**Muscle-specific Taz knockout versus wild type: gastrocnemius proteome of mice on a high-fat diet**

Tafazzin (TAZ) is the acyltransferase that remodels cardiolipin in the inner mitochondrial membrane, and its mutation causes Barth syndrome. Here Taz was deleted in skeletal muscle using a Cre recombinase driven by the human skeletal actin promoter. Gastrocnemius from these knockout mice was compared with wild-type muscle, both groups after 10 weeks on a high-fat diet.

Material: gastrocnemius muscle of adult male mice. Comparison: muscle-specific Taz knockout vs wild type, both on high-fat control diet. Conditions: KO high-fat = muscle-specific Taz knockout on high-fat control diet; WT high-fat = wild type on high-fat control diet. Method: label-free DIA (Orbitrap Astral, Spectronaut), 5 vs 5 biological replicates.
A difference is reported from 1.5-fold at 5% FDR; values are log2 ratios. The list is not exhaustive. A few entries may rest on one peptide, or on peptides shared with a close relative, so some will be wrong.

Of 4138 proteins compared, 74 were higher and 57 lower in “KO high-fat” than in “WT high-fat”.

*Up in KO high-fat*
- Psat1 Phosphoserine aminotransferase; +3.4, 5/5 agree
- Slc7a5 Large neutral amino acids transporter small subunit 1; +2.5, 5/5 agree
- Phyhd1 Phytanoyl-CoA dioxygenase domain-containing protein 1; +1.8, 5/5 agree
- Aldh1l2 Mitochondrial 10-formyltetrahydrofolate dehydrogenase; +1.7, 5/5 agree
- Stbd1 Starch-binding domain-containing protein 1; +1.5, 5/5 agree
- Pck2 Phosphoenolpyruvate carboxykinase [GTP], mitochondrial; +1.4, 5/5 agree
- Timm8b Mitochondrial import inner membrane translocase subunit Tim8 B; +1.4, 5/5 agree
- Acot2 Acyl-coenzyme A thioesterase 2, mitochondrial; +1.3, 5/5 agree
- Plin3 Perilipin-3; +1.3, 5/5 agree
- Timm17a Mitochondrial import inner membrane translocase subunit Tim17-A; +1.3, 4/4 agree
- Pycr2 Pyrroline-5-carboxylate reductase 2; +1.2, 5/5 agree
- Diablo Diablo IAP-binding mitochondrial protein; +1.1, 5/5 agree
- Gars1 Glycine--tRNA ligase; +1.1, 5/5 agree
- Psph Phosphoserine phosphatase; +1.1, 5/5 agree
- Fam185a Protein FAM185A; +1.1, 5/5 agree
- Yars2 Tyrosine--tRNA ligase, mitochondrial; +1.1, 5/5 agree
- Pgam5 Serine/threonine-protein phosphatase PGAM5, mitochondrial; +1.0, 5/5 agree
- Plgrkt Plasminogen receptor (KT); +1.0, 5/5 agree
- Ears2 Nondiscriminating glutamyl-tRNA synthetase EARS2, mitochondrial; +1.0, 5/5 agree
- Uqcc3 Ubiquinol-cytochrome-c reductase complex assembly factor 3; +1.0, 5/5 agree
- Sars1 Serine--tRNA ligase, cytoplasmic; +0.9, 5/5 agree
- Gpt2 Alanine aminotransferase 2; +0.9, 5/5 agree
- Cyb5r1 NADH-cytochrome b5 reductase 1; +0.9, 5/5 agree
- Tfb2m Dimethyladenosine transferase 2, mitochondrial; +0.9, 4/4 agree
- H2-Aa H-2 class II histocompatibility antigen, A-K alpha chain; +0.9, 4/4 agree
- Dmac1 Distal membrane-arm assembly complex protein 1; +0.9, 5/5 agree
- Timm13 Mitochondrial import inner membrane translocase subunit Tim13; +0.9, 5/5 agree
- Mrpl34 Large ribosomal subunit protein bL34m; +0.9, 5/5 agree
- Coq8b Atypical kinase COQ8B, mitochondrial; +0.8, 4/4 agree
- Mrps34 Small ribosomal subunit protein mS34; +0.8, 4/5 agree
- Rint1 RAD50-interacting protein 1; +0.8, 5/5 agree
- Slc3a2 Amino acid transporter heavy chain SLC3A2; +0.8, 5/5 agree
- Extl1 Exostosin-like 1; +0.8, 5/5 agree
- Shmt2 Serine hydroxymethyltransferase, mitochondrial; +0.8, 5/5 agree
- Slc44a2 Choline transporter-like protein 2; +0.7, 5/5 agree
- Gbe1 1,4-alpha-glucan-branching enzyme; +0.7, 5/5 agree
- Trex1 Three-prime repair exonuclease 1; +0.7, 5/5 agree
- Clic4 Chloride intracellular channel protein 4; +0.7, 5/5 agree
- Hspa9 Stress-70 protein, mitochondrial; +0.7, 5/5 agree
- Mrps11 Small ribosomal subunit protein uS11m; +0.7, 5/5 agree
- Mrpl44 Large ribosomal subunit protein mL44; +0.7, 5/5 agree
- Hrc Histidine rich calcium binding protein; +0.7, 5/5 agree
- Wfs1 Wolframin; +0.7, 5/5 agree
- Mrpl3 Large ribosomal subunit protein uL3m; +0.7, 4/4 agree
- Cav3 Caveolin-3; +0.7, 5/5 agree
- Hspb7 Heat shock protein beta-7; +0.7, 5/5 agree
- Eif2b2 Translation initiation factor eIF2B subunit beta; +0.7, 5/5 agree
- Yars1 Tyrosine--tRNA ligase, cytoplasmic; +0.7, 5/5 agree
- Pacsin2 Protein kinase C and casein kinase substrate in neurons protein 2; +0.6, 5/5 agree
- Cped1 Cadherin-like and PC-esterase domain containing 1; +0.6, 5/5 agree
- Elac2 Zinc phosphodiesterase ELAC protein 2; +0.6, 5/5 agree
- Ak4 Adenylate kinase 4, mitochondrial; +0.6, 5/5 agree
- Gsto1 Glutathione S-transferase omega-1; +0.6, 5/5 agree
- Nars1 Asparagine--tRNA ligase, cytoplasmic; +0.6, 5/5 agree
- Mrps17 Small ribosomal subunit protein uS17m; +0.6, 5/5 agree
- Ccdc9 Coiled-coil domain-containing protein 9; +0.6, 5/5 agree
- Lars1 Leucine--tRNA ligase, cytoplasmic; +0.6, 5/5 agree
- Acsf2 Medium-chain acyl-CoA ligase ACSF2, mitochondrial; +0.6, 5/5 agree
- Grpel1 GrpE protein homolog 1, mitochondrial; +0.6, 5/5 agree
- Iars1 Isoleucine--tRNA ligase, cytoplasmic; +0.6, 5/5 agree
- Pfn1 Profilin-1; +0.6, 5/5 agree
- Nubpl Iron-sulfur cluster transfer protein NUBPL; +0.6, 5/5 agree
- Gnpnat1 Glucosamine 6-phosphate N-acetyltransferase; +0.6, 5/5 agree
- Ahnak2 AHNAK nucleoprotein 2; +0.6, 5/5 agree
- F830016B08Rik Interferon-gamma-inducible GTPase Ifgga4 protein; +0.6, 5/5 agree
- Fth1 Ferritin heavy chain; +0.6, 5/5 agree
- Mrpl10 Large ribosomal subunit protein uL10m; +0.6, 5/5 agree
- Serpina3k Serine protease inhibitor A3K; +0.6, 5/5 agree
- Mrps25 Small ribosomal subunit protein mS25; +0.6, 5/5 agree
- Abcd1 ATP-binding cassette sub-family D member 1; +0.6, 5/5 agree
- Chchd6 MICOS complex subunit Mic25; +0.6, 5/5 agree

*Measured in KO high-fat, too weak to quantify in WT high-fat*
- Mthfd2 Bifunctional methylenetetrahydrofolate dehydrogenase/cyclohydrolase, mitochondrial; 5/5 replicates
- Asns Asparagine synthetase [glutamine-hydrolyzing]; 5/5 replicates
- Pycr1 Pyrroline-5-carboxylate reductase 1, mitochondrial; 5/5 replicates

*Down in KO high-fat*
- Micu2 Calcium uptake protein 2, mitochondrial; -1.5, 5/5 agree
- Tmem65 Transmembrane protein 65; -1.5, 5/5 agree
- Hccs Holocytochrome c-type synthase; -1.2, 5/5 agree
- Micu1 Calcium uptake protein 1, mitochondrial; -1.1, 5/5 agree
- Mcu Calcium uniporter protein, mitochondrial; -1.1, 5/5 agree
- Ankrd2 Ankyrin repeat domain-containing protein 2; -1.1, 5/5 agree
- Amy1 Alpha-amylase 1; -1.1, 5/5 agree
- Tmem126a Transmembrane protein 126A; -1.0, 5/5 agree
- Ptges2 Prostaglandin E synthase 2; -1.0, 5/5 agree
- Bcs1l Mitochondrial chaperone BCS1; -1.0, 5/5 agree
- Myo16 Unconventional myosin-XVI; -1.0, 5/5 agree
- Aspa Aspartoacylase; -0.9, 5/5 agree
- Mb Myoglobin; -0.9, 5/5 agree
- Cycs Cytochrome c, somatic; -0.9, 5/5 agree
- Micu3 Calcium uptake protein 3, mitochondrial; -0.9, 5/5 agree
- Cyp27a1 Sterol 26-hydroxylase, mitochondrial; -0.9, 5/5 agree
- Ces1d Carboxylesterase 1D; -0.9, 5/5 agree
- Acadvl Very long-chain specific acyl-CoA dehydrogenase, mitochondrial; -0.9, 5/5 agree
- Amd2/Amd1 S-adenosylmethionine decarboxylase proenzyme 2; -0.9, 5/5 agree
- Wdsub1 WD repeat, SAM and U-box domain-containing protein 1; -0.8, 5/5 agree
- Mstn Growth/differentiation factor 8; -0.8, 5/5 agree
- Cnst Consortin; -0.8, 5/5 agree
- Adck1 AarF domain-containing protein kinase 1; -0.8, 5/5 agree
- Rps6ka5 Ribosomal protein S6 kinase alpha-5; -0.8, 3/3 agree
- Trim63 E3 ubiquitin-protein ligase TRIM63; -0.8, 5/5 agree
- Coq8a Atypical kinase COQ8A, mitochondrial; -0.8, 5/5 agree
- Opa3 Optic atrophy 3 protein homolog; -0.8, 5/5 agree
- Chchd2 Coiled-coil-helix-coiled-coil-helix domain-containing protein 2; -0.8, 5/5 agree
- Pon3 Serum paraoxonase/lactonase 3; -0.7, 5/5 agree
- Ezr Ezrin; -0.7, 5/5 agree
- Maoa Amine oxidase [flavin-containing] A; -0.7, 5/5 agree
- Slc25a20 Mitochondrial carnitine/acylcarnitine carrier protein; -0.7, 5/5 agree
- Lhpp Phospholysine phosphohistidine inorganic pyrophosphate phosphatase; -0.7, 5/5 agree
- Maob Amine oxidase [flavin-containing] B; -0.7, 5/5 agree
- Map2k6 Dual specificity mitogen-activated protein kinase kinase 6; -0.7, 5/5 agree
- Smoc2 SPARC-related modular calcium-binding protein 2; -0.7, 5/5 agree
- Neu2 Sialidase-2; -0.7, 5/5 agree
- Rbp4 Retinol-binding protein 4; -0.7, 5/5 agree
- Tmem160 Transmembrane protein 160; -0.7, 5/5 agree
- Mpc2 Mitochondrial pyruvate carrier 2; -0.7, 5/5 agree
- Asb4 Ankyrin repeat and SOCS box protein 4; -0.7, 5/5 agree
- Grb14 Growth factor receptor-bound protein 14; -0.6, 5/5 agree
- Pet100 Protein PET100 homolog, mitochondrial; -0.6, 5/5 agree
- Mtco2 Cytochrome c oxidase subunit 2; -0.6, 5/5 agree
- Ucp3 Putative mitochondrial transporter UCP3; -0.6, 5/5 agree
- Abhd6 Monoacylglycerol lipase ABHD6; -0.6, 5/5 agree
- Ppp2r5b Serine/threonine-protein phosphatase 2A 56 kDa regulatory subunit beta isoform; -0.6, 5/5 agree
- Coq7 NADPH-dependent 3-demethoxyubiquinone 3-hydroxylase, mitochondrial; -0.6, 5/5 agree
- Csrp3 Cysteine and glycine-rich protein 3; -0.6, 5/5 agree
- Mylk2 Myosin light chain kinase 2, skeletal/cardiac muscle; -0.6, 5/5 agree
- Dcaf11 DDB1- and CUL4-associated factor 11; -0.6, 5/5 agree
- Oma1 Metalloendopeptidase OMA1, mitochondrial; -0.6, 5/5 agree
- Smtnl2 Smoothelin-like protein 2; -0.6, 5/5 agree
- Mpc1 Mitochondrial pyruvate carrier 1; -0.6, 5/5 agree
- Rtn4ip1 NAD(P)H oxidoreductase RTN4IP1, mitochondrial; -0.6, 5/5 agree
- Mgst3 Glutathione S-transferase 3, mitochondrial; -0.6, 5/5 agree
- Cep250 Centrosome-associated protein CEP250; -0.6, 5/5 agree

Many of the increased proteins belong to serine, one-carbon and amino-acid metabolism (Psat1 up about 10-fold; Psph, Shmt2, Aldh1l2, Pycr2; Asns, Mthfd2 and Pycr1 detected only in knockout muscle), a signature of the ATF4-driven mitochondrial stress response. Among the decreases are the mitochondrial calcium uniporter components Mcu, Micu1, Micu2 and Micu3, cytochrome c with its heme lyase Hccs, and the complex III assembly factor Bcs1l. Myoglobin and the atrophy-related proteins Trim63 and myostatin are also lower.